== VPS26A (Vacuolar protein sorting-associated protein 26A) in Arabidopsis thaliana [Q9FJD0] ==

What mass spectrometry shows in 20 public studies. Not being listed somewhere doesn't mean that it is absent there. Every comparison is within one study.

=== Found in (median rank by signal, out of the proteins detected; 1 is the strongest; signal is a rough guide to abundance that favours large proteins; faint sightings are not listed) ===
• seed	rank 1200 of 7800 (1 study)
• root	rank 1500 of 6600 (5 studies, 1300 to 2000)
• cell suspension culture	rank 1800 of 4800 (1 study)
• leaf epidermis	rank 1700 of 3700 (1 study)
• leaf epidermis (Arabidopsis thaliana with Fusarium graminearum)	rank 1800 of 3600 (1 study)
• seedling	rank 2300 of 5600 (6 studies, 1500 to 3800)
• whole plant	rank 2200 of 4600 (5 studies, 1800 to 6800)
• leaf	rank 2200 of 4300 (1 study)
• shoot	rank 2600 of 5200 (4 studies, 1800 to 2800)

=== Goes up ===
• 150 mM NaCl for 2 days vs untreated, in Col-0 — seedlings of Arabidopsis thaliana Col-0 — 1.5x (n=3)
• nitrogen starvation vs control with nitrogen, in atg5 knockout — Arabidopsis thaliana plants — 1.6x (n=4)